# POLR2E, RNA polymerase II subunit E in Chlorocebus sabaeus [A0A0D9RIT2]

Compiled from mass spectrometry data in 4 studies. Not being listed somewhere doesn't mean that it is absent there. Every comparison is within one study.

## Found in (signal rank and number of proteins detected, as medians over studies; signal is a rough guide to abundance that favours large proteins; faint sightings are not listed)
COS-7 cells  #1600 of 7900 (1 study)
Vero E6 cells (Chlorocebus sabaeus with Severe acute respiratory syndrome coronavirus 2)  #1600 of 4400 (3 studies, 1300 to 1900)
Vero E6 cells  #1800 of 5100 (2 studies, 1600 to 2000)